Title: LOC100191469 (Acyl-coenzyme A oxidase) in Zea mays

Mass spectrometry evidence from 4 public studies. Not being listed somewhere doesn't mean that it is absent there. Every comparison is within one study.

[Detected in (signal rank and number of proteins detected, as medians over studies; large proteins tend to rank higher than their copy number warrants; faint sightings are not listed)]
  root: #580 of 2200 (3 studies, 540 to 630)
  leaf: #640 of 1500 (1 study)
  root (Zea mays with Herbaspirillum seropedicae): #720 of 1000 (1 study)

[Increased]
  live vs autoclaved Andropogon inoculum, both under ambient moisture, in roots of greenhouse-grown maize plants inoculated with Andropogon virginicus soil rhizobiota: 1.6× (n=3)